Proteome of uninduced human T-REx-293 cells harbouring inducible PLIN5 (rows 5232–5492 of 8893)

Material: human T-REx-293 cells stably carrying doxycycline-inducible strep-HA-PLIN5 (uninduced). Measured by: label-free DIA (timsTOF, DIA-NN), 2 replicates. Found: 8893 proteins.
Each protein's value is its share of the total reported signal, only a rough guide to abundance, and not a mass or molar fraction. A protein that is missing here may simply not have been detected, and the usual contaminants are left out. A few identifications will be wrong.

gene,protein name,amount (ppm),detected in
TCHH,Trichohyalin,23,2/2
GGA2,ADP-ribosylation factor-binding protein GGA2,23,2/2
PHACTR4,Phosphatase and actin regulator 4,23,2/2
ERCC3,General transcription and DNA repair factor IIH helicase/translocase subunit XPB,23,2/2
PPP1R9A,Neurabin-1,23,2/2
PPP1R3D,Protein phosphatase 1 regulatory subunit 3D,23,2/2
TMEM222,Transmembrane protein 222,23,2/2
PRXL2C,Peroxiredoxin-like 2C,23,2/2
MTO1,"5-taurinomethyluridine-[tRNA] synthase subunit MTO1, mitochondrial",23,2/2
SIPA1L3,Signal-induced proliferation-associated 1-like protein 3,23,2/2
NEDD4,E3 ubiquitin-protein ligase NEDD4,23,2/2
LRCH1,Leucine-rich repeat and calponin homology domain-containing protein 1,23,2/2
GIT2,ARF GTPase-activating protein GIT2,23,2/2
SLC7A6,Y+L amino acid transporter 2,23,2/2
CASTOR2,Cytosolic arginine sensor for mTORC1 subunit 2,23,2/2
DSC2,Desmocollin-2,23,2/2
CPAP,Centrosomal P4.1-associated protein,23,2/2
ALG11,"GDP-Man:Man(3)GlcNAc(2)-PP-Dol alpha-1,2-mannosyltransferase",23,2/2
NGLY1,Peptide-N(4)-(N-acetyl-beta-glucosaminyl)asparagine amidase,23,2/2
UBAC1,Ubiquitin-associated domain-containing protein 1,23,2/2
GATC,"Glutamyl-tRNA(Gln) amidotransferase subunit C, mitochondrial",23,2/2
FBXO21,F-box only protein 21,23,2/2
CCNYL1,Cyclin-Y-like protein 1,23,2/2
DACH1,Dachshund homolog 1,23,2/2
DBI,Acyl-CoA-binding protein,23,2/2
PDPK1,3-phosphoinositide-dependent protein kinase 1,23,2/2
NF2,Merlin,23,2/2
SV2A,Synaptic vesicle glycoprotein 2A,23,2/2
SLC35F6,Solute carrier family 35 member F6,23,2/2
TRMT13,tRNA:m(4)X modification enzyme TRM13 homolog,23,2/2
ITGA6,Integrin alpha-6,23,2/2
PISD,"Phosphatidylserine decarboxylase proenzyme, mitochondrial",23,2/2
NUDT10/NUDT11,Diphosphoinositol polyphosphate phosphohydrolase 3-alpha,23,2/2
MAN1A1,"Mannosyl-oligosaccharide 1,2-alpha-mannosidase IA",23,2/2
RFK,Riboflavin kinase,23,2/2
SMIM26,Small integral membrane protein 26,23,2/2
BLOC1S6,Biogenesis of lysosome-related organelles complex 1 subunit 6,23,2/2
SLC4A7,Sodium bicarbonate cotransporter 3,23,2/2
RSRC1,Serine/Arginine-related protein 53,23,2/2
PSRC1,Proline/serine-rich coiled-coil protein 1,23,2/2
SYK,Tyrosine-protein kinase SYK,23,2/2
PTPMT1,Phosphatidylglycerophosphatase and protein-tyrosine phosphatase 1,23,2/2
ZNHIT6,Box C/D snoRNA protein 1,23,2/2
RAD54L2,Helicase ARIP4,23,2/2
KIF15,Kinesin-like protein KIF15,23,2/2
GGA3,ADP-ribosylation factor-binding protein GGA3,23,2/2
ECT2,Protein ECT2,23,2/2
NXT1,NTF2-related export protein 1,23,2/2
PIGG,"GPI ethanolamine phosphate transferase 2, catalytic subunit",23,2/2
QSER1,Glutamine and serine-rich protein 1,23,2/2
VMA22,Vacuolar ATPase assembly protein VMA22,23,2/2
CBLB,E3 ubiquitin-protein ligase CBL-B,23,2/2
TMEM179B,Transmembrane protein 179B,23,2/2
MSRB3,Methionine-R-sulfoxide reductase B3,23,2/2
EHMT2,Histone-lysine N-methyltransferase EHMT2,23,2/2
MAGEF1,Melanoma-associated antigen F1,23,2/2
EFR3B,Protein EFR3 homolog B,23,2/2
PHKB,Phosphorylase b kinase regulatory subunit beta,23,2/2
ITPKC,Inositol-trisphosphate 3-kinase C,23,2/2
AKTIP,AKT-interacting protein,23,2/2
ZNF689,Zinc finger protein 689,23,2/2
RTN1,Reticulon-1,23,2/2
MRM1,"rRNA methyltransferase 1, mitochondrial",23,2/2
HDHD3,Haloacid dehalogenase-like hydrolase domain-containing protein 3,23,2/2
TTYH3,Protein tweety homolog 3,23,2/2
MPV17,Mitochondrial inner membrane protein Mpv17,23,2/2
GNG5,Guanine nucleotide-binding protein G(I)/G(S)/G(O) subunit gamma-5,23,2/2
PHF21A,PHD finger protein 21A,23,2/2
TMEM63A,Mechanosensitive cation channel TMEM63A,23,2/2
WWP2,NEDD4-like E3 ubiquitin-protein ligase WWP2,23,2/2
ADCY3,Adenylate cyclase type 3,23,2/2
PIAS2,E3 SUMO-protein ligase PIAS2,23,2/2
EAPP,E2F-associated phosphoprotein,23,2/2
PEX5,Peroxisomal targeting signal 1 receptor,23,2/2
SLC35E1,Solute carrier family 35 member E1,23,2/2
FBXO3,F-box only protein 3,23,2/2
RINT1,RAD50-interacting protein 1,23,2/2
PSMD5,26S proteasome non-ATPase regulatory subunit 5,23,1/2
D2HGDH,"D-2-hydroxyglutarate dehydrogenase, mitochondrial",23,2/2
SENP1,Sentrin-specific protease 1,23,2/2
APOE,Apolipoprotein E,23,2/2
RBPMS,RNA-binding protein with multiple splicing,23,2/2
LRP11,Low-density lipoprotein receptor-related protein 11,23,2/2
VHL,von Hippel-Lindau disease tumor suppressor,23,2/2
WDR81,WD repeat-containing protein 81,23,2/2
SORL1,Sortilin-related receptor,23,2/2
RWDD4,RWD domain-containing protein 4,23,2/2
SEC14L1,SEC14-like protein 1,23,2/2
LAMA2,Laminin subunit alpha-2,23,2/2
COMMD1,COMM domain-containing protein 1,23,2/2
POLR2J,DNA-directed RNA polymerase II subunit RPB11-a,23,2/2
GRK2,Beta-adrenergic receptor kinase 1,23,2/2
LGALS1,Galectin-1,23,2/2
MECR,"Enoyl-[acyl-carrier-protein] reductase, mitochondrial",23,2/2
MIF4GD,MIF4G domain-containing protein,23,2/2
HOXA13,Homeobox protein Hox-A13,23,2/2
PGS1,"CDP-diacylglycerol--glycerol-3-phosphate 3-phosphatidyltransferase, mitochondrial",23,2/2
TAF5L,TAF5-like RNA polymerase II p300/CBP-associated factor-associated factor 65 kDa subunit 5L,23,2/2
USE1,Vesicle transport protein USE1,23,2/2
ARMCX5,Armadillo repeat-containing X-linked protein 5,23,2/2
STX2,Syntaxin-2,23,2/2
TRAPPC1,Trafficking protein particle complex subunit 1,23,2/2
TADA1,Transcriptional adapter 1,23,2/2
URGCP,Up-regulator of cell proliferation,23,2/2
TANC1,Protein TANC1,23,2/2
SIRT3,"NAD-dependent protein deacetylase sirtuin-3, mitochondrial",23,2/2
CAND2,Cullin-associated NEDD8-dissociated protein 2,23,2/2
TGM2,Protein-glutamine gamma-glutamyltransferase 2,23,2/2
SUOX,"Sulfite oxidase, mitochondrial",23,2/2
PROSER2,Proline and serine-rich protein 2,23,2/2
SMG5,Nonsense-mediated mRNA decay factor SMG5,23,2/2
MTG1,Mitochondrial ribosome-associated GTPase 1,23,2/2
TOP3B,DNA topoisomerase 3-beta-1,22,2/2
GALE,UDP-glucose 4-epimerase,22,2/2
WDR45,WD repeat domain phosphoinositide-interacting protein 4,22,2/2
COG2,Conserved oligomeric Golgi complex subunit 2,22,2/2
PCGF1,Polycomb group RING finger protein 1,22,2/2
NDEL1,Nuclear distribution protein nudE-like 1,22,2/2
NOS1AP,Carboxyl-terminal PDZ ligand of neuronal nitric oxide synthase protein,22,2/2
TRIM32,E3 ubiquitin-protein ligase TRIM32,22,2/2
GNB4,Guanine nucleotide-binding protein subunit beta-4,22,2/2
TAF2,Transcription initiation factor TFIID subunit 2,22,2/2
HYCC1,Hyccin,22,2/2
GPBP1,Vasculin,22,2/2
YPEL5,Protein yippee-like 5,22,2/2
RRAGC,Ras-related GTP-binding protein C,22,2/2
RUFY3,Protein RUFY3,22,2/2
NCOA4,Nuclear receptor coactivator 4,22,2/2
RESF1,Retroelement silencing factor 1,22,2/2
DENND4A,C-myc promoter-binding protein,22,2/2
PLCG2,"1-phosphatidylinositol 4,5-bisphosphate phosphodiesterase gamma-2",22,2/2
RMND5B/RMND5A,E3 ubiquitin-protein transferase RMND5B,22,2/2
SMPDL3B,Acid sphingomyelinase-like phosphodiesterase 3b,22,2/2
DMAC2L,"ATP synthase subunit s, mitochondrial",22,2/2
CHSY1,Chondroitin sulfate synthase 1,22,2/2
ANGEL2,Protein angel homolog 2,22,2/2
INTS12,Integrator complex subunit 12,22,2/2
METTL17,"Ribosome assembly protein METTL17, mitochondrial",22,2/2
KIF5C,Kinesin heavy chain isoform 5C,22,2/2
PHAF1,Phagosome assembly factor 1,22,2/2
HACE1,E3 ubiquitin-protein ligase HACE1,22,2/2
C15orf40,UPF0235 protein C15orf40,22,2/2
PIR,Pirin,22,2/2
UBE2J2,Ubiquitin-conjugating enzyme E2 J2,22,2/2
STK11IP,Serine/threonine-protein kinase 11-interacting protein,22,2/2
ZSWIM8,Zinc finger SWIM domain-containing protein 8,22,2/2
COL14A1,Collagen alpha-1(XIV) chain,22,2/2
INPP5A,Inositol polyphosphate-5-phosphatase A,22,2/2
MUL1,Mitochondrial ubiquitin ligase activator of NFKB 1,22,2/2
STARD7,"StAR-related lipid transfer protein 7, mitochondrial",22,2/2
RELCH,RAB11-binding protein RELCH,22,2/2
SLC35A3,UDP-N-acetylglucosamine transporter,22,2/2
TANGO6,Transport and Golgi organization protein 6 homolog,22,2/2
ACTR8,Actin-related protein 8,22,2/2
HS1BP3,HCLS1-binding protein 3,22,2/2
CNPY4,Protein canopy homolog 4,22,2/2
RAVER2,Ribonucleoprotein PTB-binding 2,22,2/2
CHST14,Carbohydrate sulfotransferase 14,22,2/2
PLEKHA7,Pleckstrin homology domain-containing family A member 7,22,2/2
TG,Thyroglobulin,22,1/2
NADSYN1,Glutamine-dependent NAD(+) synthetase,22,2/2
KIRREL1,Kin of IRRE-like protein 1,22,2/2
SLC12A6,Solute carrier family 12 member 6,22,2/2
PMF1,Polyamine-modulated factor 1,22,2/2
RNF41,E3 ubiquitin-protein ligase NRDP1,22,2/2
CAMK2G,Calcium/calmodulin-dependent protein kinase type II subunit gamma,22,2/2
SYDE1,Rho GTPase-activating protein SYDE1,22,2/2
ZFP91,E3 ubiquitin-protein ligase ZFP91,22,2/2
ACD,Adrenocortical dysplasia protein homolog,22,2/2
CCDC91,Coiled-coil domain-containing protein 91,22,2/2
TEDC1,Tubulin epsilon and delta complex protein 1,22,2/2
HOXB9,Homeobox protein Hox-B9,22,2/2
ACBD7,Acyl-CoA-binding domain-containing protein 7,22,2/2
PLSCR1,Phospholipid scramblase 1,22,2/2
PLEKHA1,Pleckstrin homology domain-containing family A member 1,22,2/2
RNF220,E3 ubiquitin-protein ligase RNF220,22,2/2
POU3F2,"POU domain, class 3, transcription factor 2",22,2/2
TRAPPC13,Trafficking protein particle complex subunit 13,22,2/2
ANO10,Anoctamin-10,22,2/2
ERLEC1,Endoplasmic reticulum lectin 1,22,2/2
TYW1,S-adenosyl-L-methionine-dependent tRNA 4-demethylwyosine synthase TYW1,22,2/2
POU3F4,"POU domain, class 3, transcription factor 4",22,2/2
MIER2,Mesoderm induction early response protein 2,22,2/2
LARGE1,Xylosyl- and glucuronyltransferase LARGE1,22,2/2
TNFAIP8,Tumor necrosis factor alpha-induced protein 8,22,2/2
EEFSEC,Selenocysteine-specific elongation factor,22,2/2
PBX1/PBX2,Pre-B-cell leukemia transcription factor 1,22,2/2
RAD54B,DNA repair and recombination protein RAD54B,22,2/2
FADD,FAS-associated death domain protein,22,2/2
C17orf75,Protein Njmu-R1,22,2/2
NFIA,Nuclear factor 1 A-type,22,2/2
CCDC77,Coiled-coil domain-containing protein 77,22,2/2
ZNF740,Zinc finger protein 740,22,2/2
TAP2,Antigen peptide transporter 2,22,2/2
ZCRB1,Zinc finger CCHC-type and RNA-binding motif-containing protein 1,22,2/2
ZFP64,Zinc finger protein 64,22,2/2
TRMT44,Probable tRNA (uracil-O(2)-)-methyltransferase,22,2/2
RLF,Zinc finger protein Rlf,22,2/2
ZSCAN18,Zinc finger and SCAN domain-containing protein 18,22,2/2
CCM2,Cerebral cavernous malformations 2 protein,22,2/2
DAGLB,Diacylglycerol lipase-beta,22,2/2
UPRT,Uracil phosphoribosyltransferase homolog,22,2/2
TDRD7,Tudor domain-containing protein 7,22,2/2
PPP6R2,Serine/threonine-protein phosphatase 6 regulatory subunit 2,22,2/2
SMYD2,N-lysine methyltransferase SMYD2,22,2/2
RAP1GAP,Rap1 GTPase-activating protein 1,22,2/2
NPTX1,Neuronal pentraxin-1,22,2/2
RNF138,E3 ubiquitin-protein ligase RNF138,22,2/2
CLN5,Bis(monoacylglycero)phosphate synthase CLN5,22,2/2
KIFAP3,Kinesin-associated protein 3,22,2/2
TADA3,Transcriptional adapter 3,22,2/2
ATG5,Autophagy protein 5,22,2/2
MRTFB,Myocardin-related transcription factor B,22,2/2
MALSU1,Mitochondrial assembly of ribosomal large subunit protein 1,22,2/2
AGPAT2,1-acyl-sn-glycerol-3-phosphate acyltransferase beta,22,2/2
ASB3,Ankyrin repeat and SOCS box protein 3,22,2/2
KLHL22,Kelch-like protein 22,22,2/2
DENND6A,Protein DENND6A,22,2/2
MRS2,"Magnesium transporter MRS2 homolog, mitochondrial",22,2/2
TRPC4AP,Short transient receptor potential channel 4-associated protein,22,2/2
ATP4A,Potassium-transporting ATPase alpha chain 1,22,2/2
INPP1,Inositol polyphosphate 1-phosphatase,22,2/2
VMA12,Vacuolar ATPase assembly protein VMA12,22,2/2
VAV2,Guanine nucleotide exchange factor VAV2,22,2/2
RAB3A,Ras-related protein Rab-3A,22,2/2
GPBP1L1,Vasculin-like protein 1,22,2/2
TTC13,Tetratricopeptide repeat protein 13,22,2/2
APLP2,Amyloid beta precursor like protein 2,22,2/2
TNIP1,TNFAIP3-interacting protein 1,22,2/2
DSE,Dermatan-sulfate epimerase,22,2/2
NKAP,NF-kappa-B-activating protein,22,2/2
ELP5,Elongator complex protein 5,22,2/2
NCKIPSD,NCK-interacting protein with SH3 domain,22,2/2
BLOC1S1,Biogenesis of lysosome-related organelles complex 1 subunit 1,22,2/2
KIF3B,Kinesin-like protein KIF3B,22,2/2
DOLPP1,Dolichyldiphosphatase 1,22,2/2
CDK16,Cyclin-dependent kinase 16,22,2/2
MRPL52,Large ribosomal subunit protein mL52,22,2/2
ISCU,Iron-sulfur cluster assembly enzyme ISCU,22,2/2
CAV2,Caveolin-2,22,2/2
FANCG,Fanconi anemia group G protein,22,2/2
DYRK1A,Dual specificity tyrosine-phosphorylation-regulated kinase 1A,22,2/2
CPEB1,Cytoplasmic polyadenylation element-binding protein 1,22,2/2
GM2A,Ganglioside GM2 activator,22,2/2
MLLT11,Protein AF1q,22,2/2
ADAM9,Disintegrin and metalloproteinase domain-containing protein 9,22,2/2
EYA4,Protein phosphatase EYA4,22,2/2
PYROXD1,Pyridine nucleotide-disulfide oxidoreductase domain-containing protein 1,21,2/2
CCNC,Cyclin-C,21,2/2
SPRTN,DNA-dependent metalloprotease SPRTN,21,2/2
TRIM41,E3 ubiquitin-protein ligase TRIM41,21,2/2
PABIR2,PABIR family member 2,21,2/2
ENGASE,Cytosolic endo-beta-N-acetylglucosaminidase,21,2/2
MCAM,Cell surface glycoprotein MUC18,21,2/2
GOLM2,Protein GOLM2,21,2/2
CARMIL1,F-actin-uncapping protein LRRC16A,21,2/2
POLE2,DNA polymerase epsilon subunit 2,21,2/2
SECISBP2,Selenocysteine insertion sequence-binding protein 2,21,2/2
TRIM9,E3 ubiquitin-protein ligase TRIM9,21,2/2
PBXIP1,Pre-B-cell leukemia transcription factor-interacting protein 1,21,2/2
PLEKHF2,Pleckstrin homology domain-containing family F member 2,21,2/2